Title: Intracellular metabolites of human BT-474 breast cancer cells after 24 h of 40 µM Fasnall versus vehicle

Human BT-474 breast cancer cells in RPMI-1640 with dialyzed serum received Fasnall or DMSO vehicle for 24 h before methanol extraction of cell metabolites. Fasnall was first described as a fatty acid synthase inhibitor. The study behind these data identifies it as an inhibitor of respiratory Complex I, which would raise NADH relative to NAD+ and slow the TCA cycle.

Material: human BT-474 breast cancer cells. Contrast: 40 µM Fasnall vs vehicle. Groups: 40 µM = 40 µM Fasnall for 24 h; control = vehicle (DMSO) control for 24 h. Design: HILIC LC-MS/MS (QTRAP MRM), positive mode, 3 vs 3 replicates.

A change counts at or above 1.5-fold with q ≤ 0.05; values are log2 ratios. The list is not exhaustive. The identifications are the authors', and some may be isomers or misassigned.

Of 36 compounds tested, 16 were higher and 6 lower in “40 µM” than in “control”.

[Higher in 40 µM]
Lysine: +2.9, 3/3 agree
Citrulline: +2.7, 3/3 agree
Leucine: +2.2, 3/3 agree
Histidine: +1.6, 3/3 agree
Valine: +1.6, 3/3 agree
Cyanocobalamin: +1.5, 3/3 agree
Threonine: +1.5, 3/3 agree
Tryptophan: +1.4, 3/3 agree
Tyrosine: +1.3, 3/3 agree
Isoleucine: +1.3, 3/3 agree
Folic acid: +1.1, 3/3 agree
Glutamine: +0.9, 3/3 agree
NADH: +0.9, 3/3 agree
Ornithine: +0.8, 3/3 agree
Serine: +0.8, 3/3 agree
Methionine: +0.8, 3/3 agree

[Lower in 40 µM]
Malonyl-CoA: -3.1, 3/3 agree
Myristoyl-CoA: -1.3, 3/3 agree
Adenosylcobalamin: -1.3, 3/3 agree
Urea: -1.2, 3/3 agree
Pantothenic acid: -1.1, 3/3 agree
NAD+: -0.9, 3/3 agree

Malonyl-CoA drops about eight-fold and myristoyl-CoA also falls, while NADH rises and NAD+ declines, in line with a Complex I block. Many essential and other amino acids accumulate, with lysine, citrulline and leucine rising most.